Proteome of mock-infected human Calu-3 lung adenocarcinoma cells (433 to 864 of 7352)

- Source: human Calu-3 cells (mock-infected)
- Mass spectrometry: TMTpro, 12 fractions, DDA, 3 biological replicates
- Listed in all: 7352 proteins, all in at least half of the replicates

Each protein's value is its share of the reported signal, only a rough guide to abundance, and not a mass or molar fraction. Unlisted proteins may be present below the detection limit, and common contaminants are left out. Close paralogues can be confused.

symbol	protein name	amount (%)
MESD	LRP chaperone MESD	0.046
MVP	Major vault protein	0.046
DDX18	ATP-dependent RNA helicase DDX18	0.046
PPP2R1A	Serine/threonine-protein phosphatase 2A 65 kDa regulatory subunit A alpha isoform	0.046
KHDRBS1	KH domain-containing, RNA-binding, signal transduction-associated protein 1	0.046
COX5A	Cytochrome c oxidase subunit 5A, mitochondrial	0.046
RPL34	Large ribosomal subunit protein eL34	0.046
CTSB	Cathepsin B	0.046
PYGB	Glycogen phosphorylase, brain form	0.046
GTPBP4	GTP-binding protein 4	0.046
MYDGF	Myeloid-derived growth factor	0.046
MYO1B	Unconventional myosin-Ib	0.046
TMED2	Transmembrane emp24 domain-containing protein 2	0.046
CAT	Catalase	0.046
HMGB1	High mobility group protein B1	0.046
EIF2S3	Eukaryotic translation initiation factor 2 subunit 3	0.045
HDLBP	Vigilin	0.045
FLOT1	Flotillin-1	0.045
DKC1	H/ACA ribonucleoprotein complex subunit DKC1	0.045
CFL1	Cofilin-1	0.045
ME2	NAD-dependent malic enzyme, mitochondrial	0.045
PSMD11	26S proteasome non-ATPase regulatory subunit 11	0.045
AK2	Adenylate kinase 2, mitochondrial	0.045
ATP5F1EP2	ATP synthase subunit epsilon-like protein, mitochondrial	0.044
MYO1C	Unconventional myosin-Ic	0.044
CCT6A	T-complex protein 1 subunit zeta	0.044
ARPC2	Actin-related protein 2/3 complex subunit 2	0.044
MCM7	DNA replication licensing factor MCM7	0.044
MCM6	DNA replication licensing factor MCM6	0.044
MTHFD1	C-1-tetrahydrofolate synthase, cytoplasmic	0.044
RPL18	Large ribosomal subunit protein eL18	0.044
GMPS	GMP synthase [glutamine-hydrolyzing]	0.044
SRSF9	Serine/arginine-rich splicing factor 9	0.044
FN1	Fibronectin	0.044
UBR4	E3 ubiquitin-protein ligase UBR4	0.044
DDX46	Probable ATP-dependent RNA helicase DDX46	0.043
NUP98	Nuclear pore complex protein Nup98-Nup96	0.043
CCDC47	PAT complex subunit CCDC47	0.043
NIPSNAP1	Protein NipSnap homolog 1	0.043
MDH1	Malate dehydrogenase, cytoplasmic	0.043
GOLGB1	Golgin subfamily B member 1	0.043
CNP	2',3'-cyclic-nucleotide 3'-phosphodiesterase	0.043
ANXA11	Annexin A11	0.043
SFXN1	Sideroflexin-1	0.043
MAT2A	S-adenosylmethionine synthase isoform type-2	0.043
YWHAZ	14-3-3 protein zeta/delta	0.043
TMED9	Transmembrane emp24 domain-containing protein 9	0.043
ITGB4	Integrin beta-4	0.042
OAT	Ornithine aminotransferase, mitochondrial	0.042
USP7	Ubiquitin carboxyl-terminal hydrolase 7	0.042
EIF3B	Eukaryotic translation initiation factor 3 subunit B	0.042
LMO7	LIM domain only protein 7	0.042
HM13	Signal peptide peptidase	0.042
CAST	Calpastatin	0.042
SPCS1	Signal peptidase complex subunit 1	0.042
RPL10	Large ribosomal subunit protein uL16	0.042
GLS	Glutaminase kidney isoform, mitochondrial	0.042
RPS9	Small ribosomal subunit protein uS4	0.042
PTMA	Prothymosin alpha	0.042
DECR1	2,4-dienoyl-CoA reductase [(3E)-enoyl-CoA-producing], mitochondrial	0.042
CYB5B	Cytochrome b5 type B	0.042
LAMC1	Laminin subunit gamma-1	0.042
ABCD3	ATP-binding cassette sub-family D member 3	0.042
DARS1	Aspartate--tRNA ligase, cytoplasmic	0.041
ITGA3	Integrin alpha-3	0.041
RPL15	Large ribosomal subunit protein eL15	0.041
SRRT	Serrate RNA effector molecule homolog	0.041
PYCR1	Pyrroline-5-carboxylate reductase 1, mitochondrial	0.041
MCM2	DNA replication licensing factor MCM2	0.041
APMAP	Adipocyte plasma membrane-associated protein	0.041
PRPF40A	Pre-mRNA-processing factor 40 homolog A	0.041
RPL13A	Large ribosomal subunit protein uL13	0.041
RDH11	Retinol dehydrogenase 11	0.041
MTREX	Exosome RNA helicase MTR4	0.041
CBX3	Chromobox protein homolog 3	0.041
HNRNPH1	Heterogeneous nuclear ribonucleoprotein H	0.041
XPO1	Exportin-1	0.041
HSD17B11	Estradiol 17-beta-dehydrogenase 11	0.041
PGRMC1	Membrane-associated progesterone receptor component 1	0.041
SUPT5H	Transcription elongation factor SPT5	0.041
PES1	Pescadillo homolog	0.041
FKBP4	Peptidyl-prolyl cis-trans isomerase FKBP4	0.04
PTPN1	Tyrosine-protein phosphatase non-receptor type 1	0.04
HK2	Hexokinase-2	0.04
RPL35A	Large ribosomal subunit protein eL33	0.04
MISP	Mitotic interactor and substrate of PLK1	0.04
MGST3	Glutathione S-transferase 3, mitochondrial	0.04
VIL1	Villin-1	0.04
ATP5PB	ATP synthase peripheral stalk subunit b, mitochondrial	0.04
PNN	Pinin	0.04
CAPRIN1	Caprin-1	0.04
SPTLC1	Serine palmitoyltransferase 1	0.04
GALNT2	Polypeptide N-acetylgalactosaminyltransferase 2	0.04
RPL14	Large ribosomal subunit protein eL14	0.04
RAB14	Ras-related protein Rab-14	0.04
STOML2	Stomatin-like protein 2, mitochondrial	0.04
RALA	Ras-related protein Ral-A	0.04
PPA1	Inorganic pyrophosphatase	0.039
PSIP1	PC4 and SFRS1-interacting protein	0.039
RPL30	Large ribosomal subunit protein eL30	0.039
PSMC6	26S proteasome regulatory subunit 10B	0.039
RAB5C	Ras-related protein Rab-5C	0.039
ATP6V1A	V-type proton ATPase catalytic subunit A	0.039
PFKP	ATP-dependent 6-phosphofructokinase, platelet type	0.039
MYO1D	Unconventional myosin-Id	0.039
HTATIP2	Protein HTATIP2	0.039
SSRP1	FACT complex subunit SSRP1	0.039
RPS25	Small ribosomal subunit protein eS25	0.039
GORASP2	Golgi reassembly-stacking protein 2	0.039
SLC25A13	Electrogenic aspartate/glutamate antiporter SLC25A13, mitochondrial	0.039
CYC1	Cytochrome c1, heme protein, mitochondrial	0.038
IKBIP	Inhibitor of nuclear factor kappa-B kinase-interacting protein	0.038
FLOT2	Flotillin-2	0.038
CRYZ	Quinone oxidoreductase	0.038
SAFB	Scaffold attachment factor B1	0.038
HACD3	Very-long-chain (3R)-3-hydroxyacyl-CoA dehydratase 3	0.038
NOP58	Nucleolar protein 58	0.038
LGALS3BP	Galectin-3-binding protein	0.038
NSF	Vesicle-fusing ATPase	0.038
HEXA	Beta-hexosaminidase subunit alpha	0.038
NDUFS1	NADH-ubiquinone oxidoreductase 75 kDa subunit, mitochondrial	0.038
MOGS	Mannosyl-oligosaccharide glucosidase	0.038
ACTR2	Actin-related protein 2	0.038
DNAJB11	DnaJ homolog subfamily B member 11	0.038
G6PD	Glucose-6-phosphate 1-dehydrogenase	0.038
EWSR1	RNA-binding protein EWS	0.038
RPL9	Large ribosomal subunit protein uL6	0.038
CTSC	Dipeptidyl peptidase 1	0.037
RTCB	RNA-splicing ligase RtcB homolog	0.037
LEMD2	LEM domain-containing protein 2	0.037
STRAP	Serine-threonine kinase receptor-associated protein	0.037
CAP1	Adenylyl cyclase-associated protein 1	0.037
MCU	Calcium uniporter protein, mitochondrial	0.037
G3BP1	Ras GTPase-activating protein-binding protein 1	0.037
SNRNP70	U1 small nuclear ribonucleoprotein 70 kDa	0.037
PICALM	Phosphatidylinositol-binding clathrin assembly protein	0.037
SUCLA2	Succinate--CoA ligase [ADP-forming] subunit beta, mitochondrial	0.037
SERPINB2	Plasminogen activator inhibitor 2	0.037
STAU1	Double-stranded RNA-binding protein Staufen homolog 1	0.037
LAP3	Cytosol aminopeptidase	0.037
IGF2R	Cation-independent mannose-6-phosphate receptor	0.037
EEF1D	Elongation factor 1-delta	0.037
NIPSNAP2	Protein NipSnap homolog 2	0.037
ATP2C1	Calcium-transporting ATPase type 2C member 1	0.036
RPL24	Large ribosomal subunit protein eL24	0.036
SEPTIN7	Septin-7	0.036
NLN	Neurolysin, mitochondrial	0.036
RPL21	Large ribosomal subunit protein eL21	0.036
GDI2	Rab GDP dissociation inhibitor beta	0.036
SRPRA	Signal recognition particle receptor subunit alpha	0.036
EIF3C	Eukaryotic translation initiation factor 3 subunit C	0.036
RPS6	Small ribosomal subunit protein eS6	0.036
CD63	CD63 antigen	0.036
PSMA7	Proteasome subunit alpha type-7	0.036
CHCHD3	MICOS complex subunit MIC19	0.036
EHHADH	Peroxisomal bifunctional enzyme	0.036
CLIC1	Chloride intracellular channel protein 1	0.036
HEATR1	HEAT repeat-containing protein 1	0.036
LTA4H	Leukotriene A-4 hydrolase	0.036
RPS8	Small ribosomal subunit protein eS8	0.036
PCYOX1	Prenylcysteine oxidase 1	0.036
PACSIN2	Protein kinase C and casein kinase substrate in neurons protein 2	0.036
HP1BP3	Heterochromatin protein 1-binding protein 3	0.035
BSG	Basigin	0.035
RPL11	Large ribosomal subunit protein uL5	0.035
ACTR3	Actin-related protein 3	0.035
PSMA3	Proteasome subunit alpha type-3	0.035
SMU1	WD40 repeat-containing protein SMU1	0.035
PAICS	Bifunctional phosphoribosylaminoimidazole carboxylase/phosphoribosylaminoimidazole succinocarboxamide synthetase	0.035
SLIRP	SRA stem-loop-interacting RNA-binding protein, mitochondrial	0.035
NSDHL	Sterol-4-alpha-carboxylate 3-dehydrogenase, decarboxylating	0.035
INF2	Inverted formin-2	0.035
TMEM43	Transmembrane protein 43	0.035
CKAP5	Cytoskeleton-associated protein 5	0.035
AHCY	Adenosylhomocysteinase	0.035
MRPL45	Large ribosomal subunit protein mL45	0.035
PCNA	Proliferating cell nuclear antigen	0.034
EIF4G2	Eukaryotic translation initiation factor 4 gamma 2	0.034
COPB1	Coatomer subunit beta	0.034
PDCD6IP	Programmed cell death 6-interacting protein	0.034
LGALS3	Galectin-3	0.034
RRP12	RRP12-like protein	0.034
MSN	Moesin	0.034
CXCL5	C-X-C motif chemokine 5	0.034
POLR1A	DNA-directed RNA polymerase I subunit RPA1	0.034
STT3B	Dolichyl-diphosphooligosaccharide--protein glycosyltransferase subunit STT3B	0.034
SNRPG	Small nuclear ribonucleoprotein G	0.034
THRAP3	Thyroid hormone receptor-associated protein 3	0.034
TSFM	Elongation factor Ts, mitochondrial	0.034
EEF1B2	Elongation factor 1-beta	0.034
HUWE1	E3 ubiquitin-protein ligase HUWE1	0.034
TRMT10C	tRNA methyltransferase 10 homolog C	0.034
SRSF7	Serine/arginine-rich splicing factor 7	0.034
NAMPT	Nicotinamide phosphoribosyltransferase	0.034
PUM3	Pumilio homolog 3	0.034
ZFR	Zinc finger RNA-binding protein	0.033
PLS3	Plastin-3	0.033
ADAM10	Disintegrin and metalloproteinase domain-containing protein 10	0.033
WDR12	Ribosome biogenesis protein WDR12	0.033
ESYT2	Extended synaptotagmin-2	0.033
GARS1	Glycine--tRNA ligase	0.033
CACYBP	Calcyclin-binding protein	0.033
FXR1	RNA-binding protein FXR1	0.033
QARS1	Glutamine--tRNA ligase	0.033
PGD	6-phosphogluconate dehydrogenase, decarboxylating	0.033
NDUFV1	NADH dehydrogenase [ubiquinone] flavoprotein 1, mitochondrial	0.033
ERP44	Endoplasmic reticulum resident protein 44	0.033
RPS15A	Small ribosomal subunit protein uS8	0.033
TECR	Very-long-chain enoyl-CoA reductase	0.033
ATIC	Bifunctional purine biosynthesis protein ATIC	0.033
ALDH9A1	4-trimethylaminobutyraldehyde dehydrogenase	0.033
NUCB1	Nucleobindin-1	0.033
SMARCC2	SWI/SNF complex subunit SMARCC2	0.033
RECQL	ATP-dependent DNA helicase Q1	0.033
RPSA	Small ribosomal subunit protein uS2	0.033
UGP2	UTP--glucose-1-phosphate uridylyltransferase	0.032
SART3	Spliceosome associated factor 3, U4/U6 recycling protein	0.032
CAD	Multifunctional protein CAD	0.032
NME2	Nucleoside diphosphate kinase B	0.032
EEA1	Early endosome antigen 1	0.032
PSMC4	26S proteasome regulatory subunit 6B	0.032
ATP5MG	ATP synthase F(0) complex subunit g, mitochondrial	0.032
PGAM5	Serine/threonine-protein phosphatase PGAM5, mitochondrial	0.032
STAT1	Signal transducer and activator of transcription 1-alpha/beta	0.032
GRPEL1	GrpE protein homolog 1, mitochondrial	0.032
UPF1	Regulator of nonsense transcripts 1	0.032
SOAT1	Sterol O-acyltransferase 1	0.032
PSMC1	26S proteasome regulatory subunit 4	0.032
FUBP3	Far upstream element-binding protein 3	0.032
C1QBP	Complement component 1 Q subcomponent-binding protein, mitochondrial	0.032
LNPEP	Leucyl-cystinyl aminopeptidase	0.032
TMED4	Transmembrane emp24 domain-containing protein 4	0.032
ASAH1	Acid ceramidase	0.032
PRDX5	Peroxiredoxin-5, mitochondrial	0.031
UBTF	Nucleolar transcription factor 1	0.031
GNS	N-acetylglucosamine-6-sulfatase	0.031
PSAP	Prosaposin	0.031
ARL6IP5	PRA1 family protein 3	0.031
RAB1B	Ras-related protein Rab-1B	0.031
RPL13	Large ribosomal subunit protein eL13	0.031
LIMA1	LIM domain and actin-binding protein 1	0.031
PIGT	GPI-anchor transamidase component PIGT	0.031
SLC25A11	Mitochondrial 2-oxoglutarate/malate carrier protein	0.031
USP14	Ubiquitin carboxyl-terminal hydrolase 14	0.031
MSH6	DNA mismatch repair protein Msh6	0.031
CAPZB	F-actin-capping protein subunit beta	0.031
U2SURP	U2 snRNP-associated SURP motif-containing protein	0.031
IGF2BP3	Insulin-like growth factor 2 mRNA-binding protein 3	0.031
KRT19	Keratin, type I cytoskeletal 19	0.031
AP2A1	AP-2 complex subunit alpha-1	0.03
API5	Apoptosis inhibitor 5	0.03
TJP1	Tight junction protein 1	0.03
PKP3	Plakophilin-3	0.03
NUDC	Nuclear migration protein nudC	0.03
CPSF6	Cleavage and polyadenylation specificity factor subunit 6	0.03
COMT	Catechol O-methyltransferase	0.03
RPL32	Large ribosomal subunit protein eL32	0.03
COPG1	Coatomer subunit gamma-1	0.03
PSMC3	26S proteasome regulatory subunit 6A	0.03
SDHB	Succinate dehydrogenase [ubiquinone] iron-sulfur subunit, mitochondrial	0.03
SUCLG1	Succinate--CoA ligase [ADP/GDP-forming] subunit alpha, mitochondrial	0.03
PLXNB2	Plexin-B2	0.03
ACTL6A	Actin-like protein 6A	0.03
DLAT	Dihydrolipoyllysine-residue acetyltransferase component of pyruvate dehydrogenase complex, mitochondrial	0.03
SUB1	Activated RNA polymerase II transcriptional coactivator p15	0.03
GSR	Glutathione reductase, mitochondrial	0.03
SERBP1	SERPINE1 mRNA-binding protein 1	0.03
FEN1	Flap endonuclease 1	0.03
RPL27	Large ribosomal subunit protein eL27	0.03
SET	Protein SET	0.03
GFPT1	Glutamine--fructose-6-phosphate aminotransferase [isomerizing] 1	0.03
TOR1AIP1	Torsin-1A-interacting protein 1	0.03
UGT1A6	UDP-glucuronosyltransferase 1A6	0.03
EIF3L	Eukaryotic translation initiation factor 3 subunit L	0.03
DNAJA2	DnaJ homolog subfamily A member 2	0.03
IMPDH2	Inosine-5'-monophosphate dehydrogenase 2	0.029
DNAJA1	DnaJ homolog subfamily A member 1	0.029
SNRPD1	Small nuclear ribonucleoprotein Sm D1	0.029
LAMA5	Laminin subunit alpha-5	0.029
SAP18	Histone deacetylase complex subunit SAP18	0.029
DARS2	Aspartate--tRNA ligase, mitochondrial	0.029
NUP210	Nuclear pore membrane glycoprotein 210	0.029
VPS35	Vacuolar protein sorting-associated protein 35	0.029
PSMC2	26S proteasome regulatory subunit 7	0.029
CTSA	Lysosomal protective protein	0.029
TPX2	Targeting protein for Xklp2	0.029
COX6C	Cytochrome c oxidase subunit 6C	0.029
UGDH	UDP-glucose 6-dehydrogenase	0.029
DEK	Protein DEK	0.029
EPHX1	Epoxide hydrolase 1	0.029
SARNP	SAP domain-containing ribonucleoprotein	0.029
EIF3I	Eukaryotic translation initiation factor 3 subunit I	0.029
TMEM214	Transmembrane protein 214	0.029
EIF4A1	Eukaryotic initiation factor 4A-I	0.029
CEBPZ	CCAAT/enhancer-binding protein zeta	0.029
PSMA2	Proteasome subunit alpha type-2	0.029
RPS14	Small ribosomal subunit protein uS11	0.029
BRIX1	Ribosome biogenesis protein BRX1 homolog	0.029
RPL35	Large ribosomal subunit protein uL29	0.029
BUB3	Mitotic checkpoint protein BUB3	0.029
NOC2L	Nucleolar complex protein 2 homolog	0.028
NDUFA6	NADH dehydrogenase [ubiquinone] 1 alpha subcomplex subunit 6	0.028
UFL1	E3 UFM1-protein ligase 1	0.028
NUP133	Nuclear pore complex protein Nup133	0.028
NSUN2	RNA cytosine C(5)-methyltransferase NSUN2	0.028
SQLE	Squalene monooxygenase	0.028
DDX24	ATP-dependent RNA helicase DDX24	0.028
LETM1	Mitochondrial proton/calcium exchanger protein	0.028
POLR2B	DNA-directed RNA polymerase II subunit RPB2	0.028
P4HA1	Prolyl 4-hydroxylase subunit alpha-1	0.028
TACSTD2	Tumor-associated calcium signal transducer 2	0.028
PSME3	Proteasome activator complex subunit 3	0.028
PPIF	Peptidyl-prolyl cis-trans isomerase F, mitochondrial	0.028
PSMD6	26S proteasome non-ATPase regulatory subunit 6	0.028
ST13	Hsc70-interacting protein	0.028
RPL18A	Large ribosomal subunit protein eL20	0.028
TCERG1	Transcription elongation regulator 1	0.028
MTA2	Metastasis-associated protein MTA2	0.028
RAB21	Ras-related protein Rab-21	0.028
ARCN1	Coatomer subunit delta	0.028
LEMD3	Inner nuclear membrane protein Man1	0.028
FKBP3	Peptidyl-prolyl cis-trans isomerase FKBP3	0.028
EIF5A	Eukaryotic translation initiation factor 5A-1	0.028
CTNNB1	Catenin beta-1	0.028
SMC4	Structural maintenance of chromosomes protein 4	0.028
SNU13	NHP2-like protein 1	0.028
ACOT13	Acyl-coenzyme A thioesterase 13	0.028
PSPC1	Paraspeckle component 1	0.028
CSTF3	Cleavage stimulation factor subunit 3	0.028
RPS27A	Ubiquitin-ribosomal protein eS31 fusion protein	0.028
COLGALT1	Procollagen galactosyltransferase 1	0.028
HSDL2	Hydroxysteroid dehydrogenase-like protein 2	0.028
GPRC5A	Retinoic acid-induced protein 3	0.028
ACOT9	Acyl-coenzyme A thioesterase 9, mitochondrial	0.027
FTSJ3	pre-rRNA 2'-O-ribose RNA methyltransferase FTSJ3	0.027
TIMM44	Mitochondrial import inner membrane translocase subunit TIM44	0.027
FARSB	Phenylalanine--tRNA ligase beta subunit	0.027
MRPL1	Large ribosomal subunit protein uL1m	0.027
SRRM2	Serine/arginine repetitive matrix protein 2	0.027
SLTM	SAFB-like transcription modulator	0.027
TPM1	Tropomyosin alpha-1 chain	0.027
TGM2	Protein-glutamine gamma-glutamyltransferase 2	0.027
PSMD13	26S proteasome non-ATPase regulatory subunit 13	0.027
IGF2BP2	Insulin-like growth factor 2 mRNA-binding protein 2	0.027
EIF2S1	Eukaryotic translation initiation factor 2 subunit 1	0.027
BCAT2	Branched-chain-amino-acid aminotransferase, mitochondrial	0.027
ANXA3	Annexin A3	0.027
MARS1	Methionine--tRNA ligase, cytoplasmic	0.027
DIDO1	Death-inducer obliterator 1	0.026
RPS5	Small ribosomal subunit protein uS7	0.026
HSPG2	Basement membrane-specific heparan sulfate proteoglycan core protein	0.026
PSMA6	Proteasome subunit alpha type-6	0.026
RAB1A	Ras-related protein Rab-1A	0.026
SAE1	SUMO-activating enzyme subunit 1	0.026
YWHAQ	14-3-3 protein theta	0.026
SEC63	Translocation protein SEC63 homolog	0.026
PSME1	Proteasome activator complex subunit 1	0.026
CPNE3	Copine-3	0.026
NME1	Nucleoside diphosphate kinase A	0.026
TMOD3	Tropomodulin-3	0.026
ALCAM	CD166 antigen	0.026
CLINT1	Clathrin interactor 1	0.026
PSMA1	Proteasome subunit alpha type-1	0.026
H2AZ2	Histone H2A.V	0.026
DIAPH1	Protein diaphanous homolog 1	0.026
UTP20	Small subunit processome component 20 homolog	0.026
RPS10	Small ribosomal subunit protein eS10	0.026
AGRN	Agrin	0.026
ALDH1A3	Retinaldehyde dehydrogenase 3	0.026
ECI1	Enoyl-CoA delta isomerase 1, mitochondrial	0.026
CDH1	Cadherin-1	0.026
CCDC6	Coiled-coil domain-containing protein 6	0.026
DNAJC10	DnaJ homolog subfamily C member 10	0.026
MRPL19	Large ribosomal subunit protein bL19m	0.026
PRXL2A	Peroxiredoxin-like 2A	0.026
MTCH2	Mitochondrial carrier homolog 2	0.026
USO1	General vesicular transport factor p115	0.026
DHX30	ATP-dependent RNA helicase DHX30	0.026
RAB18	Ras-related protein Rab-18	0.026
LRPAP1	Alpha-2-macroglobulin receptor-associated protein	0.026
SUPT6H	Transcription elongation factor SPT6	0.026
HMGB2	High mobility group protein B2	0.026
H1-10	Histone H1.10	0.026
YARS1	Tyrosine--tRNA ligase, cytoplasmic	0.026
RBM39	RNA-binding protein 39	0.026
BZW1	eIF5-mimic protein 2	0.025
SNRPB	Small nuclear ribonucleoprotein-associated proteins B and B'	0.025
LARS1	Leucine--tRNA ligase, cytoplasmic	0.025
AFDN	Afadin	0.025
PRPF3	U4/U6 small nuclear ribonucleoprotein Prp3	0.025
AKR1B1	Aldo-keto reductase family 1 member B1	0.025
SPATS2L	SPATS2-like protein	0.025
SOD1	Superoxide dismutase [Cu-Zn]	0.025
PPM1G	Protein phosphatase 1G	0.025
RPS18	Small ribosomal subunit protein uS13	0.025
CISD2	CDGSH iron-sulfur domain-containing protein 2	0.025
NUP214	Nuclear pore complex protein Nup214	0.025
MRPL39	Large ribosomal subunit protein mL39	0.025
CDC37	Hsp90 co-chaperone Cdc37	0.025
HDAC1	Histone deacetylase 1	0.025
HIBCH	3-hydroxyisobutyryl-CoA hydrolase, mitochondrial	0.025
MTDH	Protein LYRIC	0.025
RPL31	Large ribosomal subunit protein eL31	0.025
TOMM20	Mitochondrial import receptor subunit TOM20 homolog	0.025
MAN2A1	Alpha-mannosidase 2	0.025
APOL2	Apolipoprotein L2	0.025
EVPL	Envoplakin	0.025
RIF1	Telomere-associated protein RIF1	0.025
POLR2A	DNA-directed RNA polymerase II subunit RPB1	0.025
PSMC5	26S proteasome regulatory subunit 8	0.025
NUDT21	Cleavage and polyadenylation specificity factor subunit 5	0.025
NARS1	Asparagine--tRNA ligase, cytoplasmic	0.025
HMGN2	Non-histone chromosomal protein HMG-17	0.025
SLC25A10	Mitochondrial dicarboxylate carrier	0.025
MSH2	DNA mismatch repair protein Msh2	0.025
TARS1	Threonine--tRNA ligase 1, cytoplasmic	0.025
MCCC1	Methylcrotonoyl-CoA carboxylase subunit alpha, mitochondrial	0.025
CPSF7	Cleavage and polyadenylation specificity factor subunit 7	0.025
LGALS1	Galectin-1	0.025
MYH10	Myosin-10	0.025
UTRN	Utrophin	0.025
EIF2S2	Eukaryotic translation initiation factor 2 subunit 2	0.024
CSDE1	Cold shock domain-containing protein E1	0.024
MAPRE1	Microtubule-associated protein RP/EB family member 1	0.024
SEC22B	Vesicle-trafficking protein SEC22b	0.024
DHCR7	7-dehydrocholesterol reductase	0.024
SNW1	SNW domain-containing protein 1	0.024
GBA1	Lysosomal acid glucosylceramidase	0.024
ATP6V0D1	V-type proton ATPase subunit d 1	0.024
LGALS4	Galectin-4	0.024
SPINT2	Kunitz-type protease inhibitor 2	0.024
SFN	14-3-3 protein sigma	0.024